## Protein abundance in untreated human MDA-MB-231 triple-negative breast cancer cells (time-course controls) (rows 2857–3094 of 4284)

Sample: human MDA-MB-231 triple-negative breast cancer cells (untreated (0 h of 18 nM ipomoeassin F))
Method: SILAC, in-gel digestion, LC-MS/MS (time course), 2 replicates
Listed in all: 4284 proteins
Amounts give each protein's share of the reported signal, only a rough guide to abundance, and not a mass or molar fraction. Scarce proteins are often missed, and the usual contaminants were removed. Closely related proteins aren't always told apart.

rank	gene	name	abundance (ppm)	seen_in
2857	MAP3K2/MAP3K3	Mitogen-activated protein kinase kinase kinase 2	6.3	2/2
2858	U2SURP	U2 snRNP-associated SURP motif-containing protein	6.3	2/2
2859	EFHD1	EF-hand domain-containing protein D1	6.3	2/2
2860	MMP14	Matrix metalloproteinase-14	6.2	2/2
2861	CDK9	Cyclin-dependent kinase 9	6.2	2/2
2862	DNAH14	Dynein axonemal heavy chain 14	6.2	1/2
2863	HDHD5	Haloacid dehalogenase-like hydrolase domain-containing 5	6.2	2/2
2864	ARHGAP18	Rho GTPase-activating protein 18	6.2	2/2
2865	RNF181	E3 ubiquitin-protein ligase RNF181	6.2	2/2
2866	NDUFB8	NADH dehydrogenase [ubiquinone] 1 beta subcomplex subunit 8, mitochondrial	6.2	2/2
2867	PARP4	Protein mono-ADP-ribosyltransferase PARP4	6.2	2/2
2868	KDM1A	Lysine-specific histone demethylase 1A	6.2	2/2
2869	RWDD4	RWD domain-containing protein 4	6.2	2/2
2870	ASPH	Aspartyl/asparaginyl beta-hydroxylase	6.2	2/2
2871	XPOT	Exportin-T	6.2	2/2
2872	PRXL2A	Peroxiredoxin-like 2A	6.2	2/2
2873	PNMA2	Paraneoplastic antigen Ma2	6.2	2/2
2874	GBF1	Golgi-specific brefeldin A-resistance guanine nucleotide exchange factor 1	6.2	2/2
2875	NUMB	Protein numb homolog	6.2	2/2
2876	HYDIN	Hydrocephalus-inducing protein homolog	6.2	1/2
2877	RBM15	RNA-binding protein 15	6.1	2/2
2878	LDLR	Low-density lipoprotein receptor	6.1	2/2
2879	COMMD7	COMM domain-containing protein 7	6.1	2/2
2880	TAF10	Transcription initiation factor TFIID subunit 10	6.1	2/2
2881	WARS2	Tryptophan--tRNA ligase, mitochondrial	6.1	2/2
2882	ASCC3	Activating signal cointegrator 1 complex subunit 3	6.1	2/2
2883	IRF2BP2	Interferon regulatory factor 2-binding protein 2	6.1	2/2
2884	TOMM20	Mitochondrial import receptor subunit TOM20 homolog	6.1	1/2
2885	SUMO3	Small ubiquitin-related modifier 3	6.1	2/2
2886	CYBA	Cytochrome b-245 light chain	6.1	2/2
2887	OBSCN	Obscurin	6.1	1/2
2888	TOR1A	Torsin-1A	6.1	2/2
2889	SMARCD2	SWI/SNF-related matrix-associated actin-dependent regulator of chromatin subfamily D member 2	6.1	2/2
2890	UPP1	Uridine phosphorylase 1	6.1	2/2
2891	MRPL38	Large ribosomal subunit protein mL38	6.1	2/2
2892	SYNJ2	Synaptojanin-2	6.1	2/2
2893	GSTT2/GSTT2B	Glutathione S-transferase theta-2	6.1	2/2
2894	RTCA	RNA 3'-terminal phosphate cyclase	6.1	2/2
2895	MRPL32	Large ribosomal subunit protein bL32m	6.1	2/2
2896	AAMDC	Mth938 domain-containing protein	6	2/2
2897	MAP9	Microtubule-associated protein 9	6	2/2
2898	PPP4R1	Serine/threonine-protein phosphatase 4 regulatory subunit 1	6	2/2
2899	RANBP9	Ran-binding protein 9	6	2/2
2900	DYSF	Dysferlin	6	2/2
2901	ELP2	Elongator complex protein 2	6	2/2
2902	RBBP9	Serine hydrolase RBBP9	6	2/2
2903	DOHH	Deoxyhypusine hydroxylase	6	2/2
2904	TGOLN2	Trans-Golgi network integral membrane protein 2	6	2/2
2905	ERLEC1	Endoplasmic reticulum lectin 1	6	2/2
2906	DLGAP4	Disks large-associated protein 4	6	2/2
2907	TACC1	Transforming acidic coiled-coil-containing protein 1	5.9	2/2
2908	NIP7	60S ribosome subunit biogenesis protein NIP7 homolog	5.9	2/2
2909	ARMT1	Damage-control phosphatase ARMT1	5.9	2/2
2910	GALNT2	Polypeptide N-acetylgalactosaminyltransferase 2	5.9	2/2
2911	UBA5	Ubiquitin-like modifier-activating enzyme 5	5.9	2/2
2912	EPS8	Epidermal growth factor receptor kinase substrate 8	5.9	2/2
2913	UBE4A	Ubiquitin conjugation factor E4 A	5.9	2/2
2914	CDKAL1	Threonylcarbamoyladenosine tRNA methylthiotransferase	5.9	2/2
2915	RACGAP1	Rac GTPase-activating protein 1	5.9	2/2
2916	SEL1L	Protein sel-1 homolog 1	5.9	2/2
2917	ISY1	Pre-mRNA-splicing factor ISY1 homolog	5.9	2/2
2918	MDP1	Magnesium-dependent phosphatase 1	5.9	2/2
2919	RAB3GAP2	Rab3 GTPase-activating protein non-catalytic subunit	5.9	2/2
2920	AGO2	Protein argonaute-2	5.9	2/2
2921	ARHGAP17	Rho GTPase-activating protein 17	5.9	2/2
2922	TOMM7	Mitochondrial import receptor subunit TOM7 homolog	5.9	2/2
2923	CCNH	Cyclin-H	5.8	2/2
2924	LYRM7	Complex III assembly factor LYRM7	5.8	2/2
2925	COMMD1	COMM domain-containing protein 1	5.8	2/2
2926	PRMT3	Protein arginine N-methyltransferase 3	5.8	2/2
2927	DNAJC5	DnaJ homolog subfamily C member 5	5.8	2/2
2928	DHCR24	Delta(24)-sterol reductase	5.8	2/2
2929	AGPAT5	1-acyl-sn-glycerol-3-phosphate acyltransferase epsilon	5.8	2/2
2930	MED4	Mediator of RNA polymerase II transcription subunit 4	5.8	2/2
2931	MTIF2	Translation initiation factor IF-2, mitochondrial	5.8	2/2
2932	TFB2M	Dimethyladenosine transferase 2, mitochondrial	5.8	2/2
2933	LRRC57	Leucine-rich repeat-containing protein 57	5.8	2/2
2934	ZWINT	Outer kinetochore KNL1 complex subunit ZWINT	5.8	2/2
2935	INPPL1	Phosphatidylinositol 3,4,5-trisphosphate 5-phosphatase 2	5.8	2/2
2936	TRIOBP	TRIO and F-actin-binding protein	5.7	2/2
2937	MMS19	MMS19 nucleotide excision repair protein homolog	5.7	2/2
2938	ATP6V0A1	V-type proton ATPase 116 kDa subunit a 1	5.7	2/2
2939	STX10	Syntaxin-10	5.7	2/2
2940	POLR2A	DNA-directed RNA polymerase II subunit RPB1	5.7	2/2
2941	PATL1	Protein PAT1 homolog 1	5.7	2/2
2942	GABARAPL2	Gamma-aminobutyric acid receptor-associated protein-like 2	5.7	2/2
2943	BABAM1	BRISC and BRCA1-A complex member 1	5.7	2/2
2944	FLYWCH2	FLYWCH family member 2	5.7	2/2
2945	SVIL	Supervillin	5.7	2/2
2946	ARL6IP6	ADP-ribosylation factor-like protein 6-interacting protein 6	5.7	2/2
2947	MEAK7	MTOR-associated protein MEAK7	5.7	2/2
2948	RABL3	Rab-like protein 3	5.6	2/2
2949	PNKP	Bifunctional polynucleotide phosphatase/kinase	5.6	2/2
2950	GRN	Progranulin	5.6	2/2
2951	ANAPC10	Anaphase-promoting complex subunit 10	5.6	2/2
2952	CUL5	Cullin-5	5.6	2/2
2953	WDR45	WD repeat domain phosphoinositide-interacting protein 4	5.6	2/2
2954	SNX9	Sorting nexin-9	5.6	2/2
2955	XPO7	Exportin-7	5.6	2/2
2956	NXT1/NXT2	NTF2-related export protein 1	5.6	2/2
2957	FHL3	Four and a half LIM domains protein 3	5.5	2/2
2958	BPNT2	Golgi-resident adenosine 3',5'-bisphosphate 3'-phosphatase	5.5	2/2
2959	ICMT	Protein-S-isoprenylcysteine O-methyltransferase	5.5	2/2
2960	IGFBP4	Insulin-like growth factor-binding protein 4	5.5	2/2
2961	ALG2	Alpha-1,3/1,6-mannosyltransferase ALG2	5.5	2/2
2962	BRI3BP/ARHGEF17	BRI3-binding protein	5.5	2/2
2963	PBXIP1	Pre-B-cell leukemia transcription factor-interacting protein 1	5.5	2/2
2964	S100A8	Protein S100-A8	5.5	2/2
2965	MASTL	Serine/threonine-protein kinase greatwall	5.5	2/2
2966	EXOC5	Exocyst complex component 5	5.5	2/2
2967	NUP160	Nuclear pore complex protein Nup160	5.5	2/2
2968	NRGN	Neurogranin	5.5	2/2
2969	RRAGC/RRAGD	Ras-related GTP-binding protein C	5.5	2/2
2970	FAHD1	Oxaloacetate tautomerase FAHD1, mitochondrial	5.5	1/2
2971	GINS3	DNA replication complex GINS protein PSF3	5.4	2/2
2972	GINS1	DNA replication complex GINS protein PSF1	5.4	2/2
2973	C14orf119	Uncharacterized protein C14orf119	5.4	2/2
2974	DHRS1	Dehydrogenase/reductase SDR family member 1	5.4	2/2
2975	PWP1	Periodic tryptophan protein 1 homolog	5.4	2/2
2976	GMPR	GMP reductase 1	5.4	2/2
2977	CPT2	Carnitine O-palmitoyltransferase 2, mitochondrial	5.4	2/2
2978	PDZD11	PDZ domain-containing protein 11	5.4	2/2
2979	PCBD1	Pterin-4-alpha-carbinolamine dehydratase	5.4	2/2
2980	GAMT	Guanidinoacetate N-methyltransferase	5.4	2/2
2981	DLGAP5	Disks large-associated protein 5	5.4	2/2
2982	GPATCH11	G patch domain-containing protein 11	5.4	2/2
2983	TMTC3	Protein O-mannosyl-transferase TMTC3	5.4	2/2
2984	CDK4	Cyclin-dependent kinase 4	5.4	2/2
2985	SLC12A4	Solute carrier family 12 member 4	5.4	2/2
2986	SMARCB1	SWI/SNF-related matrix-associated actin-dependent regulator of chromatin subfamily B member 1	5.4	2/2
2987	IQGAP3	Ras GTPase-activating-like protein IQGAP3	5.4	2/2
2988	COA7	Cytochrome c oxidase assembly factor 7	5.4	2/2
2989	SMYD5	Protein-lysine N-trimethyltransferase SMYD5	5.3	2/2
2990	MRPL16	Large ribosomal subunit protein uL16m	5.3	2/2
2991	LSM14A	Protein LSM14 homolog A	5.3	2/2
2992	COX19	Cytochrome c oxidase assembly protein COX19	5.3	2/2
2993	ZC3HAV1L	Zinc finger CCCH-type antiviral protein 1-like	5.3	2/2
2994	MIEN1	Migration and invasion enhancer 1	5.3	2/2
2995	RIOX2	Ribosomal oxygenase 2	5.3	2/2
2996	UBL7	Ubiquitin-like protein 7	5.3	2/2
2997	BNIP1	Vesicle transport protein SEC20	5.3	2/2
2998	STXBP3	Syntaxin-binding protein 3	5.2	2/2
2999	PTPN2	Tyrosine-protein phosphatase non-receptor type 2	5.2	2/2
3000	RPE/RPEL1	Ribulose-phosphate 3-epimerase	5.2	2/2
3001	ARFGAP2	ADP-ribosylation factor GTPase-activating protein 2	5.2	2/2
3002	RTL8A/RTL8B	Retrotransposon Gag-like protein 8A	5.2	2/2
3003	THOC2	THO complex subunit 2	5.2	2/2
3004	LIG1	DNA ligase 1	5.2	2/2
3005	LYSMD2	LysM and putative peptidoglycan-binding domain-containing protein 2	5.2	2/2
3006	DLG1	Disks large homolog 1	5.2	2/2
3007	LRRFIP2	Leucine-rich repeat flightless-interacting protein 2	5.2	2/2
3008	DHX16	Pre-mRNA-splicing factor ATP-dependent RNA helicase DHX16	5.2	2/2
3009	NEMF	Ribosome quality control complex subunit NEMF	5.2	2/2
3010	LMF2	Lipase maturation factor 2	5.2	2/2
3011	BIN3	Bridging integrator 3	5.2	2/2
3012	MRPS18A	Large ribosomal subunit protein mL66	5.2	2/2
3013	BAZ1B	Tyrosine-protein kinase BAZ1B	5.2	2/2
3014	NELFB	Negative elongation factor B	5.2	2/2
3015	SCLY	Selenocysteine lyase	5.2	2/2
3016	POLD2	DNA polymerase delta subunit 2	5.1	2/2
3017	BOD1	Biorientation of chromosomes in cell division protein 1	5.1	2/2
3018	DBT	Lipoamide acyltransferase component of branched-chain alpha-keto acid dehydrogenase complex, mitochondrial	5.1	2/2
3019	FNTA	Protein farnesyltransferase/geranylgeranyltransferase type-1 subunit alpha	5.1	2/2
3020	DCTPP1	dCTP pyrophosphatase 1	5.1	2/2
3021	SPC24	Kinetochore protein Spc24	5.1	2/2
3022	FZD7/FZD2	Frizzled-7	5.1	2/2
3023	UGCG	Ceramide glucosyltransferase	5.1	2/2
3024	CCDC93	Coiled-coil domain-containing protein 93	5.1	2/2
3025	TAGLN	Transgelin	5.1	2/2
3026	HIKESHI	Protein Hikeshi	5.1	2/2
3027	C15orf40	UPF0235 protein C15orf40	5.1	2/2
3028	RWDD1	RWD domain-containing protein 1	5.1	2/2
3029	AKT1S1	Proline-rich AKT1 substrate 1	5.1	2/2
3030	NME7	Nucleoside diphosphate kinase homolog 7	5.1	2/2
3031	CCDC137	Coiled-coil domain-containing protein 137	5.1	2/2
3032	RBM34	RNA-binding protein 34	5	2/2
3033	NDUFA3	NADH dehydrogenase [ubiquinone] 1 alpha subcomplex subunit 3	5	2/2
3034	RPP38	Ribonuclease P protein subunit p38	5	2/2
3035	BRD4	Bromodomain-containing protein 4	5	2/2
3036	MRPS12	Small ribosomal subunit protein uS12m	5	2/2
3037	CLIC6/CLIC5	Chloride intracellular channel protein 6	5	2/2
3038	AATF	Protein AATF	5	2/2
3039	CBX8	Chromobox protein homolog 8	5	2/2
3040	PTDSS1	Phosphatidylserine synthase 1	5	2/2
3041	CD2BP2	CD2 antigen cytoplasmic tail-binding protein 2	5	2/2
3042	DAG1	Dystroglycan 1	5	2/2
3043	MRPS30	Large ribosomal subunit protein mL65	5	2/2
3044	JUND	Transcription factor JunD	4.9	2/2
3045	SSU72	RNA polymerase II subunit A C-terminal domain phosphatase SSU72	4.9	2/2
3046	PHLDA1	Pleckstrin homology-like domain family A member 1	4.9	2/2
3047	NUP188	Nucleoporin NUP188	4.9	2/2
3048	POLR1A	DNA-directed RNA polymerase I subunit RPA1	4.9	2/2
3049	VPS45	Vacuolar protein sorting-associated protein 45	4.9	2/2
3050	RPP25	Ribonuclease P protein subunit p25	4.9	2/2
3051	GBP2	Guanylate-binding protein 2	4.9	1/2
3052	PPP4R3A	Serine/threonine-protein phosphatase 4 regulatory subunit 3A	4.9	2/2
3053	CHMP1B	Charged multivesicular body protein 1b	4.9	1/2
3054	ZFP91	E3 ubiquitin-protein ligase ZFP91	4.9	2/2
3055	GGT3P/GGT1/GGT2P/…	Putative glutathione hydrolase 3 proenzyme	4.9	2/2
3056	XRCC4	DNA repair protein XRCC4	4.9	2/2
3057	HPF1	Histone PARylation factor 1	4.9	2/2
3058	MTX2	Metaxin-2	4.9	2/2
3059	PKN2	Serine/threonine-protein kinase N2	4.9	2/2
3060	UBE2A	Ubiquitin-conjugating enzyme E2 A	4.8	2/2
3061	OGA	Protein O-GlcNAcase	4.8	2/2
3062	ANKRD1	Ankyrin repeat domain-containing protein 1	4.8	2/2
3063	SPART	Spartin	4.8	2/2
3064	PFKFB2	6-phosphofructo-2-kinase/fructose-2,6-bisphosphatase 2	4.8	2/2
3065	PDXP	Chronophin	4.8	2/2
3066	COMMD5	COMM domain-containing protein 5	4.8	2/2
3067	ZC3H18	Zinc finger CCCH domain-containing protein 18	4.8	2/2
3068	SUN1	SUN domain-containing protein 1	4.8	2/2
3069	JUP	Junction plakoglobin	4.8	2/2
3070	VIPAS39	Spermatogenesis-defective protein 39 homolog	4.8	2/2
3071	AIDA	Axin interactor, dorsalization-associated protein	4.8	2/2
3072	LSG1	Large subunit GTPase 1 homolog	4.7	2/2
3073	KLC4	Kinesin light chain 4	4.7	2/2
3074	PPWD1	Peptidylprolyl isomerase domain and WD repeat-containing protein 1	4.7	2/2
3075	PCID2	PCI domain-containing protein 2	4.7	2/2
3076	SAG	S-arrestin	4.7	2/2
3077	AGK	Acylglycerol kinase, mitochondrial	4.7	2/2
3078	PRKCA	Protein kinase C alpha type	4.7	2/2
3079	APPL2	DCC-interacting protein 13-beta	4.7	2/2
3080	SLC5A3	Sodium/myo-inositol cotransporter	4.7	2/2
3081	UBQLN4	Ubiquilin-4	4.7	2/2
3082	GPAA1	GPI-anchor transamidase component GPAA1	4.7	2/2
3083	STK4/STK3	Serine/threonine-protein kinase 4	4.6	1/2
3084	OTUD6B	Deubiquitinase OTUD6B	4.6	2/2
3085	KIAA1143	Uncharacterized protein KIAA1143	4.6	2/2
3086	DCUN1D1	DCN1-like protein 1	4.6	2/2
3087	PRR11	Proline-rich protein 11	4.6	2/2
3088	GNL3L	Guanine nucleotide-binding protein-like 3-like protein	4.6	2/2
3089	APBB1IP	Amyloid beta A4 precursor protein-binding family B member 1-interacting protein	4.6	2/2
3090	GOLGA7	Golgin subfamily A member 7	4.6	2/2
3091	RAP1A	Ras-related protein Rap-1A	4.6	2/2
3092	ACSF2	Medium-chain acyl-CoA ligase ACSF2, mitochondrial	4.6	2/2
3093	SCRIB	Protein scribble homolog	4.6	2/2
3094	ABRAXAS2	BRISC complex subunit Abraxas 2	4.6	2/2